Title: PE 35:0

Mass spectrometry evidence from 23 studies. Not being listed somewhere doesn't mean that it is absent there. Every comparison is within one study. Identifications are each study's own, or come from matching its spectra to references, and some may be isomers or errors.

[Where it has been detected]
- blood plasma (Homo sapiens)	4 studies
- retina (Mus musculus)	3 studies
- sciatic nerve (Mus musculus)	3 studies
- Huh-7 Lok cells (Homo sapiens)	2 studies
- kidney (Mus musculus)	2 studies
- liver (Mus musculus)	2 studies
- Huh7 cells (Homo sapiens)	1 study
- blood serum (Homo sapiens)	1 study
- vitreous humor (Homo sapiens)	1 study
- subcutaneous adipose tissue (Homo sapiens)	1 study
- GSC 8-11 cells (Homo sapiens)	1 study
- pancreatic cyst fluid (Homo sapiens)	1 study
- skeletal muscle (Homo sapiens)	1 study
- muscle (Homo sapiens)	1 study
- 22Rv1 cells (Homo sapiens)	1 study
- umbilical cord blood plasma (Homo sapiens)	1 study
- cord blood plasma (Homo sapiens)	1 study
- blood plasma (Mus musculus)	1 study
- dorsal root ganglion (Mus musculus)	1 study
- blood plasma (Rattus norvegicus)	1 study
- distal colon (Rattus norvegicus)	1 study

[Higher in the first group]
- spt deletion vs wild type, in Bacteroides thetaiotaomicron VPI-5482 cultures grown in minimal medium with lactose: 2.9× (n=3)